# Sult2a2 (Sulfotransferase 2A2), Rattus norvegicus

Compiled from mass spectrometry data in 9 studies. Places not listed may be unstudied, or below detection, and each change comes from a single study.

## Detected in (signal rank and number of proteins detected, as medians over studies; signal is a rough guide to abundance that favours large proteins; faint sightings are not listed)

- liver: no. 680 of 3500 (8 studies, middle half 590 to 930)

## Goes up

- morphine (10 mg/kg daily, 10 days) vs saline control, in liver microsomal fraction of adult male Wistar rats: 2.1× (n=3)

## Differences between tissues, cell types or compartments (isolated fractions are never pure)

- testis vs liver, both fresh frozen, in Rattus norvegicus: quantified only in liver frozen (n=4)